# Pygopus family PHD finger 2 (PYGO2) in Gallus gallus

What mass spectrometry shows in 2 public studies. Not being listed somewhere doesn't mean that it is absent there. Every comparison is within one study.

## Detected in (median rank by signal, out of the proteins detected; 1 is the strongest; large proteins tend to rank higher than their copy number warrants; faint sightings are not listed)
* midbrain	rank 2100 of 5800 (1 study)

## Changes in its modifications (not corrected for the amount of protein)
* S255 phosphorylation (A0A1D5PT44): chicken embryos (blastoderm); cold storage at 16 °C for 1 day vs fresh: 1.3-fold lower (n=3)
* S255 phosphorylation (A0A1D5PT44): chicken embryos (blastoderm); diapause (cold storage at 16 °C for about a week) vs fresh: 1.7-fold lower (n=3)
* S255 phosphorylation (A0A1D5PT44): chicken embryos (blastoderm); 4 h incubation at 37.8 °C vs diapause: 1.5-fold higher (n=3)